**At3g62530 ARM repeat superfamily protein in Arabidopsis thaliana**

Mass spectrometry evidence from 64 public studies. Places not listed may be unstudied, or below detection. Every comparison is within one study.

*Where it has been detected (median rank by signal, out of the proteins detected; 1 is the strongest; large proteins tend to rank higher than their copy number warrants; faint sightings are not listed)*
- cultured cells: no. 58 of 3500 (3 studies, 37 to 1100)
- cell suspension culture: no. 200 of 4800 (1 study)
- embryo: no. 250 of 1900 (1 study)
- whole plant: no. 440 of 4600 (5 studies, 370 to 1400)
- rosette: no. 560 of 2500 (5 studies, 410 to 660)
- seedling: no. 750 of 3900 (18 studies, middle half 550 to 980)
- leaf: no. 700 of 2500 (13 studies, middle half 660 to 890)
- seed: no. 1300 of 7800 (1 study)
- shoot: no. 1100 of 4800 (4 studies, 580 to 2900)
- mature pollen: no. 1100 of 3700 (1 study)
- dry seed: no. 1000 of 2800 (1 study)
- root: no. 1800 of 6600 (5 studies, 1200 to 2500)
- seedling (Arabidopsis thaliana with Actinacidiphila cocklensis): no. 1100 of 2400 (1 study)
- seedling (Arabidopsis thaliana with Actinacidiphila bryophytorum): no. 1200 of 2400 (1 study)
- leaf epidermis: no. 1700 of 3700 (1 study)
- leaf epidermis (Arabidopsis thaliana with Fusarium graminearum): no. 1800 of 3600 (1 study)

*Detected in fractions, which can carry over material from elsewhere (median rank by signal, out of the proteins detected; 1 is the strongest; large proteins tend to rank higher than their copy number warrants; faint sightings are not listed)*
- cell suspension culture, soluble fraction: no. 45 of 6000 (1 study)
- hypocotyl, cytosol: no. 510 of 1700 (1 study)
- seed, monosomes: no. 1700 of 6300 (1 study)

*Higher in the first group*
- seeds of Arabidopsis thaliana Col-0 | 26 h vs 6 h after imbibition | 12-fold (n=3)
- seeds of Arabidopsis thaliana Col-0 | 48 h vs 26 h after imbibition | 1.6-fold (n=3)
- whole seedlings of Arabidopsis thaliana Col-0 grown 3 days in the dark | 72 h white light vs 0 h (etiolated) | 2.1-fold (n=3)
- whole seedlings of Arabidopsis thaliana Col-0 grown 3 days in the dark | 96 h white light vs 0 h (etiolated) | 2.4-fold (n=3)
- seedlings of Arabidopsis thaliana Col-0 | 150 mM NaCl for 2 days vs untreated, in Col-0 | 2.1-fold (n=3)
- shoots of Arabidopsis thaliana seedlings | 48 h phosphate resupply vs continued phosphate starvation | 3.2-fold (n=4)

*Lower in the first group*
- seeds of Arabidopsis thaliana accession Cvi-0 vs seeds of Arabidopsis thaliana accession Col-0 | Cvi-0 vs Col-0, imbibed seeds, monosomal fraction | 5.8-fold (n=3)
- seeds of Arabidopsis thaliana accession Cvi-0 vs seeds of Arabidopsis thaliana accession Col-0 | Cvi-0 vs Col-0, imbibed seeds, polysomal fraction | 4.2-fold (n=3)
- 15-day-old Arabidopsis thaliana Col-0 seedlings grown on MS agar with 1% sucrose | cycloheximide (24 h) vs no cycloheximide (24 h), wild type | 1.9-fold (n=5)
- 6-day-old Arabidopsis thaliana Col-0 seedlings | lincomycin vs untreated, in Col-0 | 1.6-fold (n=3)
- Arabidopsis thaliana Col-0 plants | carbon starvation vs control with carbon | 1.8-fold (n=4)
- Arabidopsis thaliana Col-0 plants | nitrogen starvation vs control with nitrogen | 2-fold (n=4)
- Arabidopsis thaliana plants | carbon starvation vs control with carbon, in atg5 knockout | 2.1-fold (n=4)
- Arabidopsis thaliana plants | nitrogen starvation vs control with nitrogen, in atg5 knockout | 3.9-fold (n=4); this study has 4 more such comparisons

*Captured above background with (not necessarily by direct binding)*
- anti-GFP pull-downs from nuclear extracts of induced inflorescences of Arabidopsis thaliana pSPL:SPL-GFP pAP1:AP1-GR ap1 cal plants at 9 days after induction vs nuclear extracts of induced inflorescences of Arabidopsis thaliana pSPL:SPL-GFP pAP1:AP1-GR ap1 cal plants at 9 days after induction | SPL-GFP anti-GFP pull-down vs input | 4.5-fold (n=4)
- anti-HA pull-downs from mitochondria purified from Arabidopsis thaliana | mtIF3-HA pull-down vs wild-type control pull-down | 2.9-fold (n=2)
- transgenic Arabidopsis thaliana seedlings expressing TurboID fusions, grown 16 days on 14N or 15N medium | BIN2-YFP-TurboID vs YFP-YFP-TurboID proximity labeling | 3.9-fold (n=2)
- anti-HA immunoprecipitates from Arabidopsis thaliana seedlings | 3HA-FBW2 pull-down in ago1-27 mutant vs Col-0 control | quantified only in FBW2 in ago1-27 (n=4)
- anti-GFP pull-downs from Arabidopsis thaliana seedlings | GFP-AGO1 pull-down vs Col-0 (no GFP) control pull-down, both after 1 h at 37°C | 18-fold (n=4)
- anti-GFP pull-downs from three-week-old Arabidopsis thaliana plants | SWP73B-YFP pull-down vs YFP-only control | 2.2-fold (n=6)
- anti-GFP pull-downs from three-week-old Arabidopsis thaliana plants | SWP73A-YFP pull-down vs YFP-only control | 7.7-fold (n=6)